== SAUSA300_0769 (Putative lipoprotein) in Staphylococcus aureus [A0A0H2XHH4] ==

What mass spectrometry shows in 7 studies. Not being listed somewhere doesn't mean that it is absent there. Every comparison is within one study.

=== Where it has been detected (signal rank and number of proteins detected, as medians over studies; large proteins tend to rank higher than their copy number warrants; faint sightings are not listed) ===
* cultured cells  rank 440 of 1400 (6 studies, 310 to 670)

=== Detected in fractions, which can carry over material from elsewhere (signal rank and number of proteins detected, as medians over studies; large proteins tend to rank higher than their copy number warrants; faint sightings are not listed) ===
* cultured cells, culture medium  rank 120 of 950 (2 studies, 55 to 180)

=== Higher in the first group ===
* growth in milk vs growth on BHI — Staphylococcus aureus JE2 (MRSA) cultures grown on agar — 2.5x (n=5)
* growth in milk vs growth on bovine serum — Staphylococcus aureus JE2 (MRSA) cultures grown on agar — 41x (n=5)

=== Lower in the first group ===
* 6 µM L15 (5 h) vs DMSO — Staphylococcus aureus USA300 Lac (JE2) cells — 2x (n=4)
* 16 h vs 3 h of growth — secreted proteins from Staphylococcus aureus USA300 LAC cultures grown in TSB — 4.7x (n=4)
* growth on bovine serum vs growth on BHI — Staphylococcus aureus JE2 (MRSA) cultures grown on agar — 14x (n=5)